Sus scrofa PRKCB_tv2, Protein kinase C [K9J4L8]

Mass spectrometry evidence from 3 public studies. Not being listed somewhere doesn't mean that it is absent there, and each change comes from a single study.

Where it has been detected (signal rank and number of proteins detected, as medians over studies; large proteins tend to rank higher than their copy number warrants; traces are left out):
caudate nucleus	#260 of 5100 (1 study)
cerebral cortex	#420 of 4600 (1 study)
lung	#1700 of 4600 (1 study)
jejunum	#1900 of 3500 (1 study)
proximal colon	#1900 of 3500 (1 study)
duodenum	#2400 of 3500 (1 study)